# Total proteome of uninduced mouse iKras pancreatic ductal adenocarcinoma cells (rows 1–365 of 5120)

These cells come from an inducible mouse model of pancreatic ductal adenocarcinoma in which oncogenic Kras G12D is expressed only when doxycycline is present. Here the cells were grown without doxycycline, so mutant Kras is off. Cells were SILAC-labelled, and whole-cell lysates were digested and separated into high-pH reversed-phase fractions before analysis.

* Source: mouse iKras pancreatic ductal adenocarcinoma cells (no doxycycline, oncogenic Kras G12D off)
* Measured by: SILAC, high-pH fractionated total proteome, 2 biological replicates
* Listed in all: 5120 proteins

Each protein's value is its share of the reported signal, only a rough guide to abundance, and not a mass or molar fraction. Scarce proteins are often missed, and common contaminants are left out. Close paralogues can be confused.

| symbol | description | share (%) |
| --- | --- | --- |
| Actb | Actin, cytoplasmic 1 | 4.1 |
| Krt18 | Keratin, type I cytoskeletal 18 | 2.2 |
| Krt8 | Keratin, type II cytoskeletal 8 | 2.2 |
| Myh9 | Myosin-9 | 1.8 |
| Pkm | Pyruvate kinase PKM | 1.6 |
| Tuba1b | Tubulin alpha-1B chain | 1.4 |
| Tubb4b | Tubulin beta-4B chain | 1.2 |
| Krt19 | Keratin, type I cytoskeletal 19 | 1.1 |
| Gapdh | Glyceraldehyde-3-phosphate dehydrogenase | 1.1 |
| Eno1 | Alpha-enolase | 1.1 |
| Anxa2 | Annexin A2 | 1 |
| Hist1h2bp/H2bc12/H2bc4/… | Histone H2B type 1-P | 0.98 |
| Hspa8 | Heat shock cognate 71 kDa protein | 0.97 |
| Lgals1 | Galectin-1 | 0.94 |
| Ppia | Peptidyl-prolyl cis-trans isomerase A | 0.93 |
| Vim | Vimentin | 0.91 |
| Eef1a1 | Elongation factor 1-alpha 1 | 0.91 |
| Ahnak | AHNAK nucleoprotein | 0.89 |
| Eef2 | Elongation factor 2 | 0.8 |
| Hsp90aa1 | Heat shock protein HSP 90-alpha | 0.8 |
| Cfl1 | Cofilin-1 | 0.78 |
| Flna | Filamin-A | 0.72 |
| Actn1 | Alpha-actinin-1 | 0.68 |
| Flnb | Filamin-B | 0.64 |
| Plec | Plectin | 0.63 |
| Atp5f1b | ATP synthase F(1) complex catalytic subunit beta, mitochondrial | 0.6 |
| Hsp90ab1 | Heat shock protein HSP 90-beta | 0.59 |
| Ywhaz | 14-3-3 protein zeta/delta | 0.58 |
| Krt7 | Keratin, type II cytoskeletal 7 | 0.57 |
| Msn | Moesin | 0.57 |
| Anxa5 | Annexin A5 | 0.55 |
| Tkt | Transketolase | 0.55 |
| Hspd1 | 60 kDa heat shock protein, mitochondrial | 0.55 |
| Atp5f1a | ATP synthase F(1) complex subunit alpha, mitochondrial | 0.55 |
| Tubb5 | Tubulin beta-5 chain | 0.49 |
| Lmna | Prelamin-A/C | 0.48 |
| Pgk1 | Phosphoglycerate kinase 1 | 0.46 |
| Anxa1 | Annexin A1 | 0.45 |
| Fasn | Fatty acid synthase | 0.42 |
| Vcp | Transitional endoplasmic reticulum ATPase | 0.42 |
| Cltc | Clathrin heavy chain 1 | 0.41 |
| Hnrnpa1 | Heterogeneous nuclear ribonucleoprotein A1 | 0.41 |
| Myl6 | Myosin light polypeptide 6 | 0.38 |
| Hnrnpa3 | Heterogeneous nuclear ribonucleoprotein A3 | 0.37 |
| Ywhae | 14-3-3 protein epsilon | 0.35 |
| Anxa3 | Annexin A3 | 0.35 |
| H4c1 | Histone H4 | 0.35 |
| Tpm1 | Tropomyosin alpha-1 chain | 0.34 |
| Pfn1 | Profilin-1 | 0.34 |
| Ldha | L-lactate dehydrogenase A chain | 0.34 |
| H2ac12/H2aj/H2ac15/… | Histone H2A type 1-H | 0.33 |
| Prdx1 | Peroxiredoxin-1 | 0.32 |
| Ncl | Nucleolin | 0.31 |
| Tpi1 | Triosephosphate isomerase | 0.3 |
| Eif4a1 | Eukaryotic initiation factor 4A-I | 0.29 |
| Hnrnpa2b1 | Heterogeneous nuclear ribonucleoproteins A2/B1 | 0.29 |
| Aldoa | Fructose-bisphosphate aldolase A | 0.28 |
| Nme2 | Nucleoside diphosphate kinase B | 0.28 |
| Uba1 | Ubiquitin-like modifier-activating enzyme 1 | 0.28 |
| P4hb | Protein disulfide-isomerase | 0.27 |
| Calm1 | Calmodulin | 0.26 |
| Rack1 | Small ribosomal subunit protein RACK1 | 0.26 |
| Tagln2 | Transgelin-2 | 0.25 |
| Hnrnpk | Heterogeneous nuclear ribonucleoprotein K | 0.25 |
| Tpm3 | Tropomyosin alpha-3 chain | 0.25 |
| Actn4 | Alpha-actinin-4 | 0.25 |
| Cct2 | T-complex protein 1 subunit beta | 0.24 |
| Cse1l | Exportin-2 | 0.23 |
| Anxa4 | Annexin A4 | 0.23 |
| Ugdh | UDP-glucose 6-dehydrogenase | 0.23 |
| Phgdh | D-3-phosphoglycerate dehydrogenase | 0.23 |
| Actg1 | Actin, cytoplasmic 2 | 0.23 |
| Dync1h1 | Cytoplasmic dynein 1 heavy chain 1 | 0.22 |
| Pdia3 | Protein disulfide-isomerase A3 | 0.22 |
| Kpnb1 | Importin subunit beta-1 | 0.22 |
| Sptan1 | Spectrin alpha chain, non-erythrocytic 1 | 0.22 |
| Mdh2 | Malate dehydrogenase, mitochondrial | 0.21 |
| Hspa9 | Stress-70 protein, mitochondrial | 0.21 |
| S100a11 | Protein S100-A11 | 0.2 |
| Ywhaq | 14-3-3 protein theta | 0.2 |
| Eif5a | Eukaryotic translation initiation factor 5A-1 | 0.19 |
| Vcl | Vinculin | 0.19 |
| Tln1 | Talin-1 | 0.19 |
| Eef1g | Elongation factor 1-gamma | 0.18 |
| Ezr | Ezrin | 0.18 |
| Myl12b/Myl9 | Myosin regulatory light chain 12B | 0.18 |
| Lgals3 | Galectin-3 | 0.18 |
| Rplp2 | Large ribosomal subunit protein P2 | 0.17 |
| Rpsa | Small ribosomal subunit protein uS2 | 0.17 |
| Hspa4 | Heat shock 70 kDa protein 4 | 0.17 |
| Rpl3 | Large ribosomal subunit protein uL3 | 0.17 |
| Fdps | Farnesyl pyrophosphate synthase | 0.17 |
| Gsn | Gelsolin | 0.16 |
| Prdx2 | Peroxiredoxin-2 | 0.16 |
| Cct6a | T-complex protein 1 subunit zeta | 0.16 |
| Ppp2r1a | Serine/threonine-protein phosphatase 2A 65 kDa regulatory subunit A alpha isoform | 0.16 |
| Psap | Prosaposin | 0.16 |
| Arhgdia | Rho GDP-dissociation inhibitor 1 | 0.16 |
| Hspe1 | 10 kDa heat shock protein, mitochondrial | 0.16 |
| Tmsb4x | Thymosin beta-4 | 0.16 |
| Tcp1 | T-complex protein 1 subunit alpha | 0.16 |
| Cct5 | T-complex protein 1 subunit epsilon | 0.15 |
| Rps3 | Small ribosomal subunit protein uS3 | 0.15 |
| Rps12 | Small ribosomal subunit protein eS12 | 0.15 |
| Iqgap1 | Ras GTPase-activating-like protein IQGAP1 | 0.15 |
| Cct4 | T-complex protein 1 subunit delta | 0.15 |
| Hnrnpf | Heterogeneous nuclear ribonucleoprotein F | 0.15 |
| Gm8730 |  | 0.14 |
| Aldh2 | Aldehyde dehydrogenase, mitochondrial | 0.14 |
| Dpysl2 | Dihydropyrimidinase-related protein 2 | 0.14 |
| Ctnna1 | Catenin alpha-1 | 0.14 |
| Anxa6 | Annexin A6 | 0.14 |
| Ptma | Prothymosin alpha | 0.14 |
| Cct7 | T-complex protein 1 subunit eta | 0.14 |
| Cct3 | T-complex protein 1 subunit gamma | 0.14 |
| Cct8 | T-complex protein 1 subunit theta | 0.13 |
| Hnrnpu | Heterogeneous nuclear ribonucleoprotein U | 0.13 |
| Wdr1 | WD repeat-containing protein 1 | 0.13 |
| Ppp1ca | Serine/threonine-protein phosphatase PP1-alpha catalytic subunit | 0.13 |
| Prdx6 | Peroxiredoxin-6 | 0.13 |
| Hspa5 | Endoplasmic reticulum chaperone BiP | 0.13 |
| Idh1 | Isocitrate dehydrogenase [NADP] cytoplasmic | 0.13 |
| Tuba1a/Tuba3a | Tubulin alpha-1A chain | 0.13 |
| Pgd | 6-phosphogluconate dehydrogenase, decarboxylating | 0.13 |
| Hnrnpm | Heterogeneous nuclear ribonucleoprotein M | 0.13 |
| Ddx3x/D1Pas1 | ATP-dependent RNA helicase DDX3X | 0.13 |
| Npm1 | Nucleophosmin | 0.13 |
| Flnc | Filamin-C | 0.13 |
| Ran | GTP-binding nuclear protein Ran | 0.13 |
| Aco2 | Aconitate hydratase, mitochondrial | 0.12 |
| Hnrnph1 | Heterogeneous nuclear ribonucleoprotein H | 0.12 |
| Ahcy | Adenosylhomocysteinase | 0.12 |
| Hnrnpab | Heterogeneous nuclear ribonucleoprotein A/B | 0.12 |
| Gdi2 | Rab GDP dissociation inhibitor beta | 0.12 |
| Rpl4 | Large ribosomal subunit protein uL4 | 0.12 |
| Pabpc1 | Polyadenylate-binding protein 1 | 0.12 |
| Rpl5 | Large ribosomal subunit protein uL18 | 0.12 |
| Set | Protein SET | 0.12 |
| Acly | ATP-citrate synthase | 0.12 |
| Calr | Calreticulin | 0.11 |
| Hsp90b1 | Endoplasmin | 0.11 |
| Dhx9 | ATP-dependent RNA helicase A | 0.11 |
| Uap1l1 | UDP-N-acetylhexosamine pyrophosphorylase-like protein 1 | 0.11 |
| Rps8 | Small ribosomal subunit protein eS8 | 0.11 |
| Rps5 | Small ribosomal subunit protein uS7 | 0.11 |
| Esd | S-formylglutathione hydrolase | 0.11 |
| Glud1 | Glutamate dehydrogenase 1, mitochondrial | 0.11 |
| Ctnnd1 | Catenin delta-1 | 0.11 |
| Lgals2 | Galectin-2 | 0.11 |
| Rps10 | Small ribosomal subunit protein eS10 | 0.11 |
| Mvp | Major vault protein | 0.11 |
| Sptbn1 | Spectrin beta chain, non-erythrocytic 1 | 0.11 |
| Actr3 | Actin-related protein 3 | 0.11 |
| Tpt1 | Translationally-controlled tumor protein | 0.11 |
| Rnh1 | Ribonuclease inhibitor | 0.11 |
| Pgam1 | Phosphoglycerate mutase 1 | 0.11 |
| Rpl9 | Large ribosomal subunit protein uL6 | 0.11 |
| Rpl12 | Large ribosomal subunit protein uL11 | 0.11 |
| Rpl6 | Large ribosomal subunit protein eL6 | 0.1 |
| Arf1 | ADP-ribosylation factor 1 | 0.1 |
| Slc25a4 | ADP/ATP translocase 1 | 0.1 |
| Ddx39b | Spliceosome RNA helicase Ddx39b | 0.1 |
| Rps4x | Small ribosomal subunit protein eS4 | 0.1 |
| Snd1 | Staphylococcal nuclease domain-containing protein 1 | 0.1 |
| Rps7 | Small ribosomal subunit protein eS7 | 0.1 |
| Cap1 | Adenylyl cyclase-associated protein 1 | 0.1 |
| Rps3a | Small ribosomal subunit protein eS1 | 0.1 |
| Tmsb10 | Thymosin beta-10 | 0.1 |
| Rpl17 | Large ribosomal subunit protein uL22 | 0.1 |
| Clic1 | Chloride intracellular channel protein 1 | 0.1 |
| Myh14 | Myosin-14 | 0.1 |
| Dstn | Destrin | 0.1 |
| Rps2 | Small ribosomal subunit protein uS5 | 0.099 |
| Aars1 | Alanine--tRNA ligase, cytoplasmic | 0.098 |
| Eprs1 | Bifunctional glutamate/proline--tRNA ligase | 0.097 |
| Shmt2 | Serine hydroxymethyltransferase, mitochondrial | 0.097 |
| Rpl7 | Large ribosomal subunit protein uL30 | 0.095 |
| Psma5 | Proteasome subunit alpha type-5 | 0.094 |
| Basp1 | Brain acid soluble protein 1 | 0.094 |
| Atic | Bifunctional purine biosynthesis protein ATIC | 0.094 |
| Ptbp1 | Polypyrimidine tract-binding protein 1 | 0.093 |
| Me1 | NADP-dependent malic enzyme | 0.092 |
| Eef1d | Elongation factor 1-delta | 0.092 |
| Phb2 | Prohibitin-2 | 0.092 |
| Atp1a1 | Sodium/potassium-transporting ATPase subunit alpha-1 | 0.092 |
| Abracl | Costars family protein ABRACL | 0.091 |
| Mdh1 | Malate dehydrogenase, cytoplasmic | 0.091 |
| Pcbp1 | Poly(rC)-binding protein 1 | 0.09 |
| Cand1 | Cullin-associated NEDD8-dissociated protein 1 | 0.089 |
| Phb1 | Prohibitin 1 | 0.089 |
| Arpc1b | Actin-related protein 2/3 complex subunit 1B | 0.087 |
| Ap2b1 | AP-2 complex subunit beta | 0.087 |
| Csrp1 | Cysteine and glycine-rich protein 1 | 0.085 |
| Arpc2 | Actin-related protein 2/3 complex subunit 2 | 0.085 |
| Tpm4 | Tropomyosin alpha-4 chain | 0.084 |
| Sfpq | Splicing factor, proline- and glutamine-rich | 0.084 |
| Cs | Citrate synthase, mitochondrial | 0.084 |
| Dnpep | Aspartyl aminopeptidase | 0.083 |
| Hk1 | Hexokinase-1 | 0.083 |
| Eef1b | Elongation factor 1-beta | 0.083 |
| Psmd2 | 26S proteasome non-ATPase regulatory subunit 2 | 0.083 |
| Txn | Thioredoxin | 0.082 |
| Pebp1 | Phosphatidylethanolamine-binding protein 1 | 0.082 |
| Paics | Bifunctional phosphoribosylaminoimidazole carboxylase/phosphoribosylaminoimidazole succinocarboxamide synthetase | 0.082 |
| Slc25a5 | ADP/ATP translocase 2 | 0.081 |
| Serpinb6 | Serpin B6 | 0.081 |
| Prep | Prolyl endopeptidase | 0.081 |
| Plin3 | Perilipin-3 | 0.081 |
| Myo1c | Unconventional myosin-Ic | 0.08 |
| Eif3a | Eukaryotic translation initiation factor 3 subunit A | 0.08 |
| Snrnp200 | U5 small nuclear ribonucleoprotein 200 kDa helicase | 0.08 |
| Hmgb1 | High mobility group protein B1 | 0.08 |
| Pls3 | Plastin-3 | 0.079 |
| Psat1 | Phosphoserine aminotransferase | 0.079 |
| Vps35 | Vacuolar protein sorting-associated protein 35 | 0.079 |
| Anxa8 | Annexin A8 | 0.079 |
| Stip1 | Stress-induced-phosphoprotein 1 | 0.078 |
| Dpysl3 | Dihydropyrimidinase-related protein 3 | 0.078 |
| Rbm3 | RNA-binding protein 3 | 0.078 |
| Hprt1 | Hypoxanthine-guanine phosphoribosyltransferase | 0.078 |
| Rars1 | Arginine--tRNA ligase, cytoplasmic | 0.077 |
| Ctnnb1 | Catenin beta-1 | 0.075 |
| Ganab | Neutral alpha-glucosidase AB | 0.074 |
| Lrpprc | Leucine-rich PPR motif-containing protein, mitochondrial | 0.073 |
| Lonp1 | Lon protease homolog, mitochondrial | 0.073 |
| Cad | Multifunctional protein CAD | 0.073 |
| Dbi | Acyl-CoA-binding protein | 0.072 |
| Cstb | Cystatin-B | 0.07 |
| Gars1 | Glycine--tRNA ligase | 0.07 |
| Gpi | Glucose-6-phosphate isomerase | 0.07 |
| Fscn1 | Fascin | 0.069 |
| Hdgf | Hepatoma-derived growth factor | 0.069 |
| Hadha | Trifunctional enzyme subunit alpha, mitochondrial | 0.069 |
| Ddx5 | Probable ATP-dependent RNA helicase DDX5 | 0.069 |
| Ddb1 | DNA damage-binding protein 1 | 0.068 |
| Vars1 | Valine--tRNA ligase | 0.068 |
| Rplp1 | Large ribosomal subunit protein P1 | 0.067 |
| Sdha | Succinate dehydrogenase [ubiquinone] flavoprotein subunit, mitochondrial | 0.067 |
| Hnrnpl | Heterogeneous nuclear ribonucleoprotein L | 0.067 |
| Xpo1 | Exportin-1 | 0.067 |
| Lars1 | Leucine--tRNA ligase, cytoplasmic | 0.067 |
| Pa2g4 | Proliferation-associated protein 2G4 | 0.067 |
| Rcc2 | Protein RCC2 | 0.066 |
| Fn1 | Fibronectin | 0.066 |
| Pdlim1 | PDZ and LIM domain protein 1 | 0.066 |
| Hnrnpc | Heterogeneous nuclear ribonucleoproteins C1/C2 | 0.066 |
| Ap2a2 | AP-2 complex subunit alpha-2 | 0.066 |
| Capns1 | Calpain small subunit 1 | 0.065 |
| Ube2d3 | Ubiquitin-conjugating enzyme E2 D3 | 0.065 |
| Hnrnpd | Heterogeneous nuclear ribonucleoprotein D0 | 0.065 |
| Gsto1 | Glutathione S-transferase omega-1 | 0.064 |
| Dpp3 | Dipeptidyl peptidase 3 | 0.064 |
| Tardbp | TAR DNA-binding protein 43 | 0.064 |
| Trim28 | Transcription intermediary factor 1-beta | 0.063 |
| St13 | Hsc70-interacting protein | 0.063 |
| Idh2 | Isocitrate dehydrogenase [NADP], mitochondrial | 0.063 |
| Prmt1 | Protein arginine N-methyltransferase 1 | 0.062 |
| Atox1 | Copper transport protein ATOX1 | 0.062 |
| Cd2ap | CD2-associated protein | 0.062 |
| Psmd11 | 26S proteasome non-ATPase regulatory subunit 11 | 0.062 |
| Caprin1 | Caprin-1 | 0.062 |
| Myof | Myoferlin | 0.062 |
| Eif2s3x/Eif2s3y | Eukaryotic translation initiation factor 2 subunit 3, X-linked | 0.062 |
| P3h2 | Prolyl 3-hydroxylase 2 | 0.061 |
| Eftud2 | 116 kDa U5 small nuclear ribonucleoprotein component | 0.061 |
| Psma7 | Proteasome subunit alpha type-7 | 0.061 |
| Eif6 | Eukaryotic translation initiation factor 6 | 0.06 |
| Kif5b | Kinesin-1 heavy chain | 0.06 |
| Gnb2 | Guanine nucleotide-binding protein G(I)/G(S)/G(T) subunit beta-2 | 0.06 |
| Copb1 | Coatomer subunit beta | 0.06 |
| Copa | Coatomer subunit alpha | 0.06 |
| Eif3b | Eukaryotic translation initiation factor 3 subunit B | 0.06 |
| Hdlbp | Vigilin | 0.059 |
| Sars1 | Serine--tRNA ligase, cytoplasmic | 0.059 |
| Cald1 | Caldesmon 1 | 0.059 |
| Rps9 | Small ribosomal subunit protein uS4 | 0.059 |
| Rpl15 | Large ribosomal subunit protein eL15 | 0.059 |
| Dars1 | Aspartate--tRNA ligase, cytoplasmic | 0.059 |
| Matr3 | Matrin-3 | 0.059 |
| Septin2 | Septin-2 | 0.059 |
| Ahnak2 |  | 0.058 |
| Rpl13a | Large ribosomal subunit protein uL13 | 0.058 |
| Copg1 | Coatomer subunit gamma-1 | 0.057 |
| Pcna | Proliferating cell nuclear antigen | 0.057 |
| Rps21 | Small ribosomal subunit protein eS21 | 0.057 |
| Rpl14 | Large ribosomal subunit protein eL14 | 0.057 |
| Capn2 | Calpain-2 catalytic subunit | 0.057 |
| Eif3h | Eukaryotic translation initiation factor 3 subunit H | 0.057 |
| Atxn10 | Ataxin-10 | 0.057 |
| Psmd3 | 26S proteasome non-ATPase regulatory subunit 3 | 0.057 |
| Serpinb9 | Leukocyte elastase inhibitor | 0.056 |
| Fus | RNA-binding protein FUS | 0.056 |
| Got1 | Aspartate aminotransferase, cytoplasmic | 0.056 |
| Akr1b1 | Aldo-keto reductase family 1 member B | 0.056 |
| Rpl18 | Large ribosomal subunit protein eL18 | 0.056 |
| Hsd17b4 | Peroxisomal multifunctional enzyme type 2 | 0.056 |
| Iars1 | Isoleucine--tRNA ligase, cytoplasmic | 0.056 |
| Psmc3 | 26S proteasome regulatory subunit 6A | 0.056 |
| Rps26 | Small ribosomal subunit protein eS26 | 0.055 |
| Tars1 | Threonine--tRNA ligase 1, cytoplasmic | 0.055 |
| Psmc6 | 26S proteasome regulatory subunit 10B | 0.055 |
| Rpl7a | Large ribosomal subunit protein eL8 | 0.055 |
| Fabp5 | Fatty acid-binding protein 5 | 0.055 |
| Ywhah | 14-3-3 protein eta | 0.055 |
| Cat | Catalase | 0.054 |
| H1-2 | Histone H1.2 | 0.054 |
| Hnrnpa0 | Heterogeneous nuclear ribonucleoprotein A0 | 0.054 |
| Gsr | Glutathione reductase, mitochondrial | 0.054 |
| Pdlim5 | PDZ and LIM domain protein 5 | 0.054 |
| Naca | Nascent polypeptide-associated complex subunit alpha, muscle-specific form | 0.054 |
| Jup | Junction plakoglobin | 0.054 |
| Npepps | Puromycin-sensitive aminopeptidase | 0.054 |
| Rps13 | Small ribosomal subunit protein uS15 | 0.054 |
| Psmd1 | 26S proteasome non-ATPase regulatory subunit 1 | 0.053 |
| Fh | Fumarate hydratase, mitochondrial | 0.053 |
| Ddx17 | Probable ATP-dependent RNA helicase DDX17 | 0.053 |
| Ppa1 | Inorganic pyrophosphatase | 0.052 |
| Vat1 | Synaptic vesicle membrane protein VAT-1 homolog | 0.052 |
| Cnn3 | Calponin-3 | 0.052 |
| Got2 | Aspartate aminotransferase, mitochondrial | 0.052 |
| Syncrip | Heterogeneous nuclear ribonucleoprotein Q | 0.052 |
| Rps11 | Small ribosomal subunit protein uS17 | 0.052 |
| Serpinh1 | Serpin H1 | 0.052 |
| Rpl10a | Large ribosomal subunit protein uL1 | 0.052 |
| Rps24 | Small ribosomal subunit protein eS24 | 0.052 |
| Acadl | Long-chain specific acyl-CoA dehydrogenase, mitochondrial | 0.052 |
| Sod1 | Superoxide dismutase [Cu-Zn] | 0.052 |
| Prpf19 | Pre-mRNA-processing factor 19 | 0.052 |
| Rpl27a | Large ribosomal subunit protein uL15 | 0.051 |
| Psma1 | Proteasome subunit alpha type-1 | 0.051 |
| Cbx3 | Chromobox protein homolog 3 | 0.051 |
| Mcm3 | DNA replication licensing factor MCM3 | 0.051 |
| Actr2 | Actin-related protein 2 | 0.051 |
| Ddx1 | ATP-dependent RNA helicase DDX1 | 0.051 |
| Prdx4 | Peroxiredoxin-4 | 0.051 |
| Fbl | rRNA 2'-O-methyltransferase fibrillarin | 0.051 |
| Rpl13 | Large ribosomal subunit protein eL13 | 0.051 |
| Psme1 | Proteasome activator complex subunit 1 | 0.051 |
| Capzb | F-actin-capping protein subunit beta | 0.05 |
| H2ax/H2ac21 | Histone H2AX | 0.05 |
| Myl12a | Myosin, light chain 12A, regulatory, non-sarcomeric | 0.05 |
| Psmd7 | 26S proteasome non-ATPase regulatory subunit 7 | 0.05 |
| Eif3c | Eukaryotic translation initiation factor 3 subunit C | 0.049 |
| Rps17 | Small ribosomal subunit protein eS17 | 0.049 |
| Sf3b1 | Splicing factor 3B subunit 1 | 0.049 |
| Numa1 | Nuclear mitotic apparatus protein 1 | 0.049 |
| Usp5 | Ubiquitin carboxyl-terminal hydrolase 5 | 0.049 |
| Anxa11 | Annexin A11 | 0.049 |
| Tufm | Elongation factor Tu, mitochondrial | 0.049 |
| Eif4g1 | Eukaryotic translation initiation factor 4 gamma 1 | 0.049 |
| Vdac1 | Non-selective voltage-gated ion channel VDAC1 | 0.049 |
| Akr1a1 | Aldo-keto reductase family 1 member A1 | 0.048 |
| Gpd2 | Glycerol-3-phosphate dehydrogenase, mitochondrial | 0.048 |
| Ybx1 | Y-box-binding protein 1 | 0.048 |
| Hsd17b10 | 3-hydroxyacyl-CoA dehydrogenase type-2 | 0.048 |
| Ola1 | Obg-like ATPase 1 | 0.048 |
| Mybbp1a | Myb-binding protein 1A | 0.048 |
| Uqcrc1 | Cytochrome b-c1 complex subunit 1, mitochondrial | 0.047 |
| Hsph1 | Heat shock protein 105 kDa | 0.047 |
| Rpl30 | Large ribosomal subunit protein eL30 | 0.047 |
| Avil | Advillin | 0.047 |
| Rps20 | Small ribosomal subunit protein uS10 | 0.047 |
| Rpl27 | Large ribosomal subunit protein eL27 | 0.047 |
| Nars1 | Asparagine--tRNA ligase, cytoplasmic | 0.047 |
| Rps16 | Small ribosomal subunit protein uS9 | 0.047 |

The list is headed by cytoplasmic actin, keratins 8, 18 and 19, Myh9, tubulins and glycolytic enzymes. The keratins are consistent with the ductal epithelial origin of the tumour cells.